**E3 ubiquitin-protein ligase RNF139 (RNF139) in Homo sapiens [Q8WU17]**

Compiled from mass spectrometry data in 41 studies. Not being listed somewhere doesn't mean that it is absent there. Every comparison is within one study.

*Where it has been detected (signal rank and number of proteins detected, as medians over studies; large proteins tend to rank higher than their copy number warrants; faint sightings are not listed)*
sperm | #2800 of 5000 (3 studies, 2200 to 2900)
MCF7 and T47D cells | #4200 of 7400 (1 study)
MCF7 cells | #4500 of 8000 (4 studies, 2400 to 5000)
proximal tubular epithelial cells | #4100 of 6400 (1 study)
HCT116 cells | #4400 of 7400 (1 study)
Jurkat cells | #4200 of 6200 (1 study)
N/TERT-1 keratinocytes | #4700 of 6900 (1 study)
H441 cells | #5100 of 7600 (1 study)
Flp-In T-REx 293 cells | #5500 of 8300 (1 study)
D283 Med cells | #6000 of 9600 (1 study)
SH-SY5Y cells | #6300 of 9400 (1 study)
1321N1 cells | #7300 of 11000 (1 study)

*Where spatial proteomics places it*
endoplasmic reticulum | U2OS cells, HEK293 cells
endoplasmic reticulum, including peroxisome | NCI-H322 cells

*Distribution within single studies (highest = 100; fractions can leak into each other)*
pleura cancer cell lines 100, stomach cancer cell lines 47, upper aerodigestive tract cancer cell lines 36, ovary cancer cell lines 36, down to haematopoietic and lymphoid cancer cell lines 17
LCC2 cells 100, SK-BR-3 cells 86, MCF7 cells 79, BT-549 cells 78, down to HCC1187 cells 54
HCC1419 cells 100, T47D cells 45, MCF7 cells 44, HCC38 cells 35, down to SUM149PT cells 23
MCF7 cells 100, Jurkat cells 22, U2OS cells 15, LNCaP cells 9, down to GAMG cells 2

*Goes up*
primary B cells isolated from human peripheral blood and cultured; EBV infection (7 days) vs uninfected: 1.6× (n=3)
primary B cells isolated from human peripheral blood and cultured; EBV infection (28 days) vs uninfected: 1.8× (n=3)
human HT-1080 fibrosarcoma cells; RSL3 vs vehicle (DMSO): 1.3× (n=3)
human Huh7 cells; 10 µM DUBTAC A1 (48 h) vs DMSO: 1.6× (n=3)
human IMR90 lung fibroblasts; replicative senescent vs proliferative cells: 2× (n=4)
human hiPSC-derived Ngn2-induced neurons vs human hiPSCs; Ngn2-induced neurons (18 days) vs hiPSCs: 2.1× (n=2)
human iPSC-derived cells carrying doxycycline-inducible NGN2, cultured feeder-free; day 7 of neuronal induction vs undifferentiated iPSCs: 1.6× (n=3)
human iPSC-derived cells carrying doxycycline-inducible NGN2, cultured feeder-free; day 14 of neuronal induction vs undifferentiated iPSCs: 2.3× (n=3)
human induced pluripotent stem cells differentiated into keratinocytes in culture; day 17 of differentiation vs day 0: 2.4× (n=5)
human MCF7 breast cancer cells; tamoxifen-resistant (TAMR) vs parental, both serum-starved and unstimulated: 1.9× (n=3)
in vitro differentiated human SGBS adipocytes; 10 µM TBBPA vs DMSO (8 days): 1.8× (n=4)
human SH-SY5Y neuroblastoma cells; differentiated vs undifferentiated, wild type: quantified only in Diff WT (n=3)

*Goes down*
human Calu-3 lung adenocarcinoma cells; ancestral SARS-CoV-2 (7 days) vs UV-inactivated ancestral virus: 2.3× (n=3)
human Calu-3 lung adenocarcinoma cells; ancestral SARS-CoV-2 (7 days) vs not infected: 1.4× (n=3)
human HCT116 cells with auxin-inducible degron-tagged UPF1; auxin-induced UPF1 depletion (15 h) vs DMSO: 1.9× (n=5)
human HEK293 wild-type cells; hypoxia (1% O2, 1 week) vs normoxia (21% O2): 2× (n=3)
human induced pluripotent stem cells differentiated into keratinocytes in culture; passage 0 vs day 17 of differentiation: 1.6× (n=5)
human PANC-1 pancreatic cancer cells; RMC-7977 (168 h) vs DMSO: 2.3× (n=3)
human U251 glioblastoma cells under continuous temozolomide treatment; temozolomide for 3 days vs untreated: 1.5× (n=5)
human U251 glioblastoma cells under continuous temozolomide treatment; temozolomide for 6 days vs untreated: 5.6× (n=5)
human U251 glioblastoma cells under continuous temozolomide treatment; temozolomide for 10 days vs untreated: 2.5× (n=5)

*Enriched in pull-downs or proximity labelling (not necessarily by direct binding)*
neutravidin pull-downs of clicked probe-labeled proteins from human epithelial cancer cells; x-alk-IAA probe with UV vs without UV: quantified only in x-alk-IAA UV (n=4)
anti-FLAG pull-downs from human HEK293T cells; FLAG-USP19 pull-down vs FLAG-MXRA8 pull-down: quantified only in USP19 bait (n=4)
streptavidin-enriched proteins from human SJSA-1 cells photo-crosslinked with clickable probes; probe 2 vs Navtemadlin alone without probe: quantified only in Probe 2 (n=4)

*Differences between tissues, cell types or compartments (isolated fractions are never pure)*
Homo sapiens CD4+ T cells; membrane/organelle fraction vs cytosol, resting cells: 4.9× higher (n=3)

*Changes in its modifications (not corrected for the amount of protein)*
T663 phosphorylation (Q8WU17): washed blood platelets from healthy adult volunteers; CRP-XL (10 µg/ml, 5 min) vs resting: 1.3× lower (n=5)
T663 phosphorylation (Q8WU17): human MCF7 breast cancer cells; long-term estrogen-deprived (LTED) vs parental, both serum-starved and unstimulated: 7500× lower (n=3)
T663 phosphorylation (Q8WU17): human MCF7 breast cancer cells; EGF 5 nM (10 min) vs unstimulated in LTED cells: 3600× higher (n=3)